Title: Oryctolagus cuniculus Polymeric immunoglobulin receptor (PIGR) [P01832]

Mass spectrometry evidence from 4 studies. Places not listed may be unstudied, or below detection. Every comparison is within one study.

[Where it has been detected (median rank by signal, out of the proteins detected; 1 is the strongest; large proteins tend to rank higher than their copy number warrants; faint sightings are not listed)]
  seminal plasma  no. 26 of 460 (1 study)
  liver  no. 190 of 800 (2 studies, 180 to 200)

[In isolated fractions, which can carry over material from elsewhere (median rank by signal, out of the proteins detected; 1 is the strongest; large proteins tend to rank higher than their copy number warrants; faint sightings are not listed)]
  sperm, membranes  no. 150 of 680 (1 study)

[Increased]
  serum of New Zealand rabbits depleted of albumin and IgG | 6 weeks after Schistosoma japonicum infection vs before infection | 8.4x (n=3, technical repeats)